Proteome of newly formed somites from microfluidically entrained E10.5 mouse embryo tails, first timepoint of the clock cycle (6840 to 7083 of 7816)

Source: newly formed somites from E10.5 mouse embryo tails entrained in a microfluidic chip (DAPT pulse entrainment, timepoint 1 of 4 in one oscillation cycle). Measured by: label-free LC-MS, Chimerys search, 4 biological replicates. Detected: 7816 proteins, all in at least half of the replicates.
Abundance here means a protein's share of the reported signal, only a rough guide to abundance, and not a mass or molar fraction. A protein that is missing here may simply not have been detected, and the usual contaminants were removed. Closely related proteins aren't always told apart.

| gene | name | share (ppm) | detected in |
| --- | --- | --- | --- |
| Rgma | Repulsive guidance molecule A | 1.2 | 4/4 |
| Foxb1 | Forkhead box protein B1 | 1.2 | 3/4 |
| Pcp4l1 | Purkinje cell protein 4-like protein 1 | 1.2 | 4/4 |
| Pla2g6 | 85/88 kDa calcium-independent phospholipase A2 | 1.2 | 4/4 |
| Mettl18 | Histidine protein methyltransferase 1 homolog | 1.2 | 4/4 |
| Isoc2a | Isochorismatase domain-containing protein 2A | 1.2 | 4/4 |
| Ehd2 | EH domain-containing protein 2 | 1.2 | 3/4 |
| Rgs3 | Regulator of G-protein signaling 3 | 1.2 | 2/4 |
| Eps8 | Putative uncharacterized protein | 1.2 | 3/4 |
| Hrob | Homologous recombination OB-fold protein | 1.2 | 4/4 |
| Med9 | Mediator of RNA polymerase II transcription subunit 9 | 1.2 | 4/4 |
| Ripk4 | Receptor-interacting serine/threonine-protein kinase 4 | 1.2 | 4/4 |
| Cep68 | Centrosomal protein of 68 kDa | 1.2 | 4/4 |
| Cryl1 | Crystallin, lamda 1, isoform CRA_a | 1.2 | 3/4 |
| Elf1 | E74-like factor 1 | 1.2 | 4/4 |
| Lgals3 | Galectin-3 | 1.2 | 4/4 |
| Retreg3 | Reticulophagy regulator 3 | 1.2 | 4/4 |
| Flcn | Folliculin | 1.2 | 4/4 |
| Sugp2 | SURP and G-patch domain-containing protein 2 | 1.2 | 4/4 |
| Dcaf10 | DDB1- and CUL4-associated factor 10 | 1.2 | 3/4 |
| Sdhaf1 | Succinate dehydrogenase assembly factor 1, mitochondrial | 1.2 | 4/4 |
| Taf8 | Transcription initiation factor TFIID subunit 8 | 1.2 | 3/4 |
| Pdgfa | Platelet derived growth factor, alpha, isoform CRA_a | 1.2 | 3/4 |
| Itpkb | Kinase | 1.2 | 4/4 |
| Serhl | Putative uncharacterized protein | 1.2 | 3/4 |
| Fli1 | Friend leukemia integration 1 transcription factor | 1.2 | 4/4 |
| Foxo4 | Forkhead box protein O4 | 1.2 | 4/4 |
| Tomm40l | Mitochondrial import receptor subunit TOM40B | 1.2 | 4/4 |
| Nexn | Nexilin | 1.2 | 4/4 |
| Tbc1d16 | TBC1 domain family, member 16 | 1.2 | 4/4 |
| Casd1 | N-acetylneuraminate (7)9-O-acetyltransferase | 1.2 | 3/4 |
| Tceanc2 | Transcription elongation factor A N-terminal and central domain-containing protein 2 | 1.2 | 4/4 |
| Parl | Presenilin-associated rhomboid-like protein, mitochondrial | 1.2 | 2/4 |
| Zfp433 | Zinc finger protein 433 | 1.2 | 3/4 |
| Alg10b | Dol-P-Glc:Glc(2)Man(9)GlcNAc(2)-PP-Dol alpha-1,2-glucosyltransferase | 1.2 | 4/4 |
| Tmem9b | Putative uncharacterized protein | 1.2 | 4/4 |
| Ldlrad3 | Low density lipoprotein receptor class A domain containing 3 | 1.2 | 4/4 |
| Casp8ap2 | CASP8-associated protein 2 | 1.2 | 3/4 |
| Tbrg1 | Transforming growth factor beta regulator 1 | 1.2 | 3/4 |
| Snrk | SNF-related serine/threonine-protein kinase | 1.2 | 4/4 |
| B3gat3 | Galactosylgalactosylxylosylprotein 3-beta-glucuronosyltransferase 3 | 1.2 | 4/4 |
| Bcl2 | Apoptosis regulator Bcl-2 | 1.2 | 4/4 |
| Cpn1 | Carboxypeptidase N catalytic chain | 1.2 | 3/4 |
| Smtnl2 | Smoothelin-like protein 2 | 1.2 | 3/4 |
| Tcf7l2 | Transcription factor 7-like 2 | 1.1 | 4/4 |
| Six5 | Homeobox protein SIX5 | 1.1 | 4/4 |
| Fmc1 | Protein FMC1 homolog | 1.1 | 4/4 |
| Copz2 | Coatomer subunit zeta-2 | 1.1 | 4/4 |
| Sdc4 | Syndecan | 1.1 | 4/4 |
| Flad1 | FAD synthase | 1.1 | 4/4 |
| Pzp | Pregnancy zone protein | 1.1 | 3/4 |
| Pstk | L-seryl-tRNA(Sec) kinase | 1.1 | 3/4 |
| Stk35 | Serine/threonine-protein kinase 35 | 1.1 | 4/4 |
| Armc9 | LisH domain-containing protein ARMC9 | 1.1 | 4/4 |
| Acss1 | Acetyl-coenzyme A synthetase | 1.1 | 4/4 |
| Ube3d | E3 ubiquitin-protein ligase E3D | 1.1 | 4/4 |
| Ino80 | Chromatin-remodeling ATPase INO80 | 1.1 | 4/4 |
| Nfatc2 | Nuclear factor of activated T-cells c2 isoform IB-IIL-VIIa | 1.1 | 2/4 |
| Malt1 | Mucosa-associated lymphoid tissue lymphoma translocation protein 1 homolog | 1.1 | 3/4 |
| Sc5d | Lathosterol oxidase | 1.1 | 3/4 |
| Pvr | Ig-like domain-containing protein | 1.1 | 4/4 |
| Pank3 | Putative uncharacterized protein | 1.1 | 3/4 |
| Gcnt2 | Beta-1,6-N-acetylglucosaminyltransferase A | 1.1 | 3/4 |
| Rab19 | Ras-related protein Rab-19 | 1.1 | 3/4 |
| Cdkn1b | Cyclin-dependent kinase inhibitor 1B | 1.1 | 3/4 |
| Farp2 | FERM, ARHGEF and pleckstrin domain-containing protein 2 | 1.1 | 4/4 |
| Supt20 | Suppressor of Ty 20 | 1.1 | 4/4 |
| Prkca | Protein kinase C | 1.1 | 3/4 |
| Mars2 | Methionine-tRNA synthetase 2 (Mitochondrial) | 1.1 | 4/4 |
| Magi3 | Membrane associated guanylate kinase, WW and PDZ domain containing 3, isoform CRA_a | 1.1 | 4/4 |
| Fam76a | Protein FAM76A | 1.1 | 3/4 |
| Bfar | Bifunctional apoptosis regulator | 1.1 | 4/4 |
| Ubac1 | Ubiquitin-associated domain-containing protein 1 | 1.1 | 4/4 |
| Smim26 | Gene model 561, (NCBI) | 1.1 | 4/4 |
| Mterf1a | Transcription termination factor 1a, mitochondrial | 1.1 | 3/4 |
| Mcur1 | Mitochondrial calcium uniporter regulator 1 | 1.1 | 4/4 |
| Camk4 | Calcium/calmodulin-dependent protein kinase type IV | 1.1 | 4/4 |
| Mxra8 | Matrix remodeling-associated protein 8 | 1.1 | 4/4 |
| Pigh | Phosphatidylinositol N-acetylglucosaminyltransferase subunit H | 1.1 | 3/4 |
| Zdbf2 | DBF4-type zinc finger-containing protein 2 homolog | 1.1 | 4/4 |
| Nphp1 | Nephrocystin-1 | 1.1 | 4/4 |
| Capn15 | Calpain-15 | 1.1 | 4/4 |
| Apbb2 | Amyloid beta precursor protein binding family B member 2 | 1.1 | 4/4 |
| Rgl2 | Ral guanine nucleotide dissociation stimulator-like 2 | 1.1 | 4/4 |
| Dtwd1 | tRNA-uridine aminocarboxypropyltransferase 1 | 1.1 | 3/4 |
| Cdc42ep3 | Cdc42 effector protein 3 | 1.1 | 4/4 |
| Srd5a3 | Polyprenal reductase | 1.1 | 4/4 |
| Stk25 | Putative uncharacterized protein | 1.1 | 3/4 |
| Chic2 | Cysteine-rich hydrophobic domain-containing protein 2 | 1.1 | 4/4 |
| Atp9b | Phospholipid-transporting ATPase | 1.1 | 4/4 |
| Rragd | Ras-related GTP-binding protein D | 1.1 | 4/4 |
| Vav2 | Guanine nucleotide exchange factor VAV2 | 1.1 | 4/4 |
| Vangl1 | Vang-like protein 1 | 1.1 | 4/4 |
| Cluap1 | Clusterin-associated protein 1 | 1.1 | 3/4 |
| Calcrl | Calcitonin receptor-like | 1.1 | 4/4 |
| Slc25a37 | Mitoferrin-1 | 1.1 | 3/4 |
| Mrpl54 | Large ribosomal subunit protein mL54 | 1.1 | 4/4 |
| Kbtbd7 | Kelch repeat and BTB (POZ) domain-containing 7 | 1.1 | 4/4 |
| Prdm5 | PR domain zinc finger protein 5 | 1.1 | 4/4 |
| Praf2 | PRA1 family protein 2 | 1.1 | 4/4 |
| Zc3hav1 | Zinc finger CCCH-type antiviral protein 1 | 1.1 | 3/4 |
| Cmtr2 | Cap-specific mRNA (nucleoside-2'-O-)-methyltransferase 2 | 1.1 | 4/4 |
| Usp37 | Ubiquitin carboxyl-terminal hydrolase 37 | 1.1 | 4/4 |
| Rnf4 | Putative uncharacterized protein | 1.1 | 3/4 |
| Plaur | Urokinase plasminogen activator surface receptor | 1.1 | 3/4 |
| Rtel1 | Regulator of telomere elongation helicase 1 | 1 | 3/4 |
| Scyl3 | Protein-associating with the carboxyl-terminal domain of ezrin | 1 | 3/4 |
| Sema5a | Semaphorin-5A | 1 | 4/4 |
| Adat2 | tRNA-specific adenosine deaminase 2 | 1 | 4/4 |
| Mastl | Serine/threonine-protein kinase greatwall | 1 | 4/4 |
| Gzf1 | GDNF-inducible zinc finger protein 1 | 1 | 4/4 |
| Stim1 | Stromal interaction molecule 1 | 1 | 3/4 |
| Dmgdh | Dimethylglycine dehydrogenase | 1 | 4/4 |
| Nrbf2 | Nuclear receptor-binding factor 2 | 1 | 4/4 |
| Tmbim6 | Bax inhibitor 1 | 1 | 4/4 |
| Mul1 | Mitochondrial ubiquitin ligase activator of NFKB 1 | 1 | 3/4 |
| Slc35b1 | Solute carrier family 35 member B1 | 1 | 4/4 |
| Srek1ip1 | Protein SREK1IP1 | 1 | 3/4 |
| Ddx25 | ATP-dependent RNA helicase DDX25 | 1 | 4/4 |
| Mnx1 | Homeobox gene HB9 | 1 | 4/4 |
| Wdr54 | WD repeat-containing protein 54 | 1 | 4/4 |
| Rnf10 | Putative uncharacterized protein | 1 | 2/4 |
| Icmt | Protein-S-isoprenylcysteine O-methyltransferase | 1 | 4/4 |
| Ctdsp1 | CTD (Carboxy-terminal domain, RNA polymerase II, polypeptide A) small phosphatase 1 | 1 | 4/4 |
| Alg1 | Chitobiosyldiphosphodolichol beta-mannosyltransferase | 1 | 4/4 |
| Ltbp4 | Latent transforming growth factor beta binding protein 4 | 1 | 4/4 |
| Cd47 | Integrin-associated protein | 1 | 3/4 |
| Tbxt | T-box transcription factor T | 1 | 3/4 |
| Rab2b | Ras-related protein Rab-2B | 1 | 3/4 |
| Cttnbp2 | Cortactin-binding protein 2 | 1 | 4/4 |
| Snx19 | Sorting nexin-19 | 1 | 4/4 |
| Grhl2 | Grainyhead-like protein 2 homolog | 1 | 4/4 |
| Zfp809 | Zinc finger protein 809 | 1 | 4/4 |
| Dhdh | Dhdh protein | 1 | 4/4 |
| Paip2b | Poly(A) binding protein interacting protein 2B | 1 | 4/4 |
| Maob | Amine oxidase [flavin-containing] B | 1 | 4/4 |
| Spry4 | Protein sprouty homolog 4 | 1 | 4/4 |
| Usp45 | Ubiquitin carboxyl-terminal hydrolase 45 | 1 | 4/4 |
| Zcchc4 | rRNA N(6)-adenosine-methyltransferase ZCCHC4 | 1 | 4/4 |
| Mcee | Methylmalonyl-CoA epimerase, mitochondrial | 1 | 3/4 |
| Tmem63b | Mechanosensitive cation channel TMEM63B | 1 | 4/4 |
| Ptpn21 | Tyrosine-protein phosphatase non-receptor type | 1 | 4/4 |
| Zranb3 | DNA annealing helicase and endonuclease ZRANB3 | 1 | 3/4 |
| Gid4 | Glucose-induced degradation protein 4 homolog | 1 | 4/4 |
| Fan1 | Fanconi-associated nuclease 1 | 0.99 | 4/4 |
| P33monox | Putative monooxygenase p33MONOX | 0.99 | 3/4 |
| Rnf121 | E3 ubiquitin ligase Rnf121 | 0.99 | 3/4 |
| Frs2 | Fibroblast growth factor receptor substrate 2 | 0.99 | 4/4 |
| Ankrd46 | Ankyrin repeat domain-containing protein 46 | 0.99 | 4/4 |
| Dnaaf3 | Dynein axonemal assembly factor 3 | 0.98 | 4/4 |
| Ighg | Ighg protein | 0.98 | 4/4 |
| Slc25a36 | Solute carrier family 25 member 36 | 0.98 | 4/4 |
| Klf12 | Krueppel-like factor 12 | 0.98 | 3/4 |
| Pamr1 | Inactive serine protease PAMR1 | 0.98 | 3/4 |
| Chml | Choroideremia-like | 0.97 | 4/4 |
| Cd248 | Endosialin | 0.97 | 3/4 |
| Tmem87b | Transmembrane protein 87B | 0.97 | 4/4 |
| Sft2d2 | Vesicle transport protein SFT2B | 0.97 | 3/4 |
| Tango2 | Transport and Golgi organization 2 homolog | 0.97 | 4/4 |
| Zfp949 | 4930422I07Rik protein | 0.97 | 3/4 |
| Cstpp1 | Centriolar satellite-associated tubulin polyglutamylase complex regulator 1 | 0.96 | 4/4 |
| Tns1 | Tensin-1 | 0.96 | 3/4 |
| Zfp180 | Zinc finger protein 180 | 0.96 | 3/4 |
| Maco1 | Macoilin | 0.96 | 4/4 |
| Ca8 | Carbonic anhydrase-related protein | 0.96 | 4/4 |
| Raet1e | Retinoic acid early-inducible protein 1-epsilon | 0.96 | 3/4 |
| Stard13 | StAR-related lipid transfer protein 13 | 0.96 | 3/4 |
| S1pr3 | Sphingosine 1-phosphate receptor 3 | 0.95 | 4/4 |
| Wnt3a | Protein Wnt-3a | 0.95 | 4/4 |
| Efnb3 | Ephrin B3 | 0.95 | 4/4 |
| Dop1b | Protein DOP1B | 0.95 | 2/4 |
| Ikzf2 | Zinc finger protein Helios | 0.95 | 4/4 |
| Ncald | Neurocalcin-delta | 0.95 | 4/4 |
| St7 | Suppressor of tumorigenicity 7 protein | 0.95 | 3/4 |
| Sirt7 | NAD-dependent protein deacetylase sirtuin-7 | 0.95 | 3/4 |
| Fanca | Fanconi anemia, complementation group A | 0.95 | 4/4 |
| Zfp691 | Zinc finger protein 691 | 0.95 | 3/4 |
| Cpped1 | Serine/threonine-protein phosphatase CPPED1 | 0.94 | 3/4 |
| Pusl1 | tRNA pseudouridine synthase-like 1 | 0.94 | 4/4 |
| Snx8 | Sorting nexin-8 | 0.94 | 4/4 |
| Rpusd1 | RNA pseudouridylate synthase domain-containing protein 1 | 0.93 | 4/4 |
| Traf3ip1 | TRAF3-interacting protein 1 | 0.93 | 4/4 |
| Rrn3 | RNA polymerase I-specific transcription initiation factor RRN3 | 0.93 | 4/4 |
| Entpd5 | Ectonucleoside triphosphate diphosphohydrolase 5 | 0.93 | 4/4 |
| Lpin2 | Phosphatidate phosphatase LPIN2 | 0.93 | 4/4 |
| Rfwd3 | E3 ubiquitin-protein ligase RFWD3 | 0.93 | 3/4 |
| Col5a2 | Collagen alpha-2(V) chain | 0.93 | 4/4 |
| Cep152 | Centrosomal protein of 152 kDa | 0.93 | 4/4 |
| Tmlhe | Trimethyllysine dioxygenase, mitochondrial | 0.93 | 4/4 |
| Maskbp3 | Ankyrin repeat and KH domain-containing 1 | 0.93 | 3/4 |
| Ddhd1 | Phospholipase DDHD1 | 0.92 | 3/4 |
| PcgF3 | Polycomb group RING finger protein 3 | 0.92 | 4/4 |
| Plxdc2 | Plexin domain-containing protein 2 | 0.92 | 4/4 |
| Maff | Uncharacterized protein | 0.92 | 4/4 |
| Garem1 | GRB2-associated and regulator of MAPK protein | 0.92 | 4/4 |
| Nckipsd | NCK-interacting protein with SH3 domain | 0.92 | 4/4 |
| Nefm | Neurofilament 3, medium | 0.92 | 2/4 |
| 4930522L14Rik | RIKEN cDNA 4930522L14 gene | 0.92 | 4/4 |
| Adamts17 | A disintegrin-like and metallopeptidase (reprolysin type) with thrombospondin type 1 motif, 17 | 0.92 | 3/4 |
| Csnk1g3 | Casein kinase I isoform gamma-3 | 0.92 | 4/4 |
| Pptc7 | Protein phosphatase PTC7 homolog | 0.92 | 4/4 |
| Cep41 | Centrosomal protein of 41 kDa | 0.91 | 4/4 |
| Col4a5 | Col4a5 protein | 0.91 | 3/4 |
| Dock4 | Dedicator of cytokinesis protein 4 | 0.91 | 3/4 |
| Apcdd1 | Protein APCDD1 | 0.9 | 4/4 |
| Klhl20 | Kelch-like protein 20 | 0.9 | 3/4 |
| Cdk16 | PCTAIRE-motif protein kinase 1 | 0.9 | 4/4 |
| Fah | Fumarylacetoacetase | 0.9 | 4/4 |
| Trabd | TraB domain-containing protein | 0.9 | 4/4 |
| Arl13b | ADP-ribosylation factor-like protein 13B | 0.9 | 4/4 |
| Zfp185 | Zinc finger protein 185 | 0.9 | 3/4 |
| Itgb3 | Integrin beta-3 | 0.9 | 4/4 |
| Atp9a | Phospholipid-transporting ATPase | 0.89 | 4/4 |
| Tmem65 | Transmembrane protein 65 | 0.89 | 3/4 |
| Fzr1 | Putative uncharacterized protein | 0.89 | 4/4 |
| Dhx34 | Probable ATP-dependent RNA helicase DHX34 | 0.89 | 4/4 |
| C2cd2 | C2 domain-containing protein 2 | 0.89 | 3/4 |
| Gm1818 | rRNA adenine N(6)-methyltransferase | 0.89 | 4/4 |
| Gtpbp6 | Putative GTP-binding protein 6 | 0.89 | 4/4 |
| Cep85 | Centrosomal protein of 85 kDa | 0.89 | 3/4 |
| Rbms3 | RNA-binding motif, single-stranded-interacting protein 3 | 0.89 | 4/4 |
| Clk4 | Dual specificity protein kinase CLK4 | 0.89 | 4/4 |
| Pip5k1c | Phosphatidylinositol 4-phosphate 5-kinase type-1 gamma | 0.89 | 4/4 |
| Tmem177 | Transmembrane protein 177 | 0.88 | 4/4 |
| Dstyk | Dual serine/threonine and tyrosine protein kinase | 0.88 | 4/4 |
| Trp53rka | non-specific serine/threonine protein kinase | 0.88 | 4/4 |
| Fat3 | Protocadherin Fat 3 | 0.88 | 4/4 |
| Gm14305 | Novel KRAB box and zinc finger, C2H2 type domain containing protein | 0.88 | 4/4 |
| 1110065P20Rik | RIKEN cDNA 1110065P20 gene | 0.88 | 4/4 |
| Arhgap11a | Rho GTPase-activating protein 11A | 0.88 | 4/4 |
| Rab13 | Ras-related protein Rab-13 | 0.88 | 3/4 |
| Snx7 | Sorting nexin-7 | 0.88 | 4/4 |
| Ift20 | Intraflagellar transport protein 20 homolog | 0.88 | 4/4 |
| Rexo1 | RNA exonuclease 1 homolog | 0.88 | 4/4 |
| Bbs7 | Bardet-Biedl syndrome 7 protein homolog | 0.87 | 4/4 |
| Tceal8 | Transcription elongation factor A protein-like 8 | 0.87 | 3/4 |
| Acd | Adrenocortical dysplasia | 0.87 | 4/4 |
| Lipt1 | Lipoyl amidotransferase LIPT1, mitochondrial | 0.87 | 4/4 |
| D030056L22Rik | Uncharacterized protein | 0.87 | 4/4 |
| Katnal1 | Katanin p60 ATPase-containing subunit A-like 1 | 0.87 | 4/4 |
| Sac3d1 | SAC3 domain-containing protein 1 | 0.87 | 3/4 |
| Cpq | Carboxypeptidase Q | 0.87 | 4/4 |
| Selenok | Selenoprotein K | 0.87 | 4/4 |
| Pttg1 | Securin | 0.87 | 4/4 |